Title: NFKB1 Nuclear factor NF-kappa-B p105 subunit in Sus scrofa

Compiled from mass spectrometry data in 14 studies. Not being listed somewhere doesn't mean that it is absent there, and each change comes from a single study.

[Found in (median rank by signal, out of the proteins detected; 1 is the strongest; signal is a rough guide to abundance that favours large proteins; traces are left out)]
jejunum  #1200 of 3500 (1 study)
pancreatic ductal organoids  #2200 of 8300 (1 study)
lung  #2000 of 6100 (1 study)
stomach pylorus  #1500 of 3000 (1 study)
lung  #1800 of 4600 (1 study)
heart left ventricle  #1600 of 3500 (1 study)
endometrium  #2000 of 5100 (1 study)
anterior pituitary cells  #2300 of 6400 (1 study)
airway leukocytes  #1400 of 2400 (1 study)
artery  #1400 of 2100 (1 study)
lung lower lobe  #1700 of 3200 (1 study)
pancreas  #2600 of 6500 (2 studies, 2000 to 3300)
lung upper lobe  #1800 of 2900 (1 study)
cecum  #2100 of 3500 (1 study)
liver  #2600 of 5600 (1 study)
granulosa cells  #2000 of 3100 (1 study)